MGDG 34:3

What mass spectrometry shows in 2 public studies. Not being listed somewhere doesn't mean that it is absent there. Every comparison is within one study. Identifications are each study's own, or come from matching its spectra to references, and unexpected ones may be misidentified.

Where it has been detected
- leaf (Arabidopsis thaliana); 1 study
- cultured cells (Streptococcus pyogenes); 1 study

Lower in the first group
- FabT mutant vs wild type, grown in THY [Streptococcus pyogenes M28PF1 cultures in THY medium]: 5× (n=4)
- nitrogen starvation (3 days) vs nitrogen-replete medium, wild type [leaves of hydroponically grown Arabidopsis thaliana Col-0 seedlings]: 2.4× (n=4)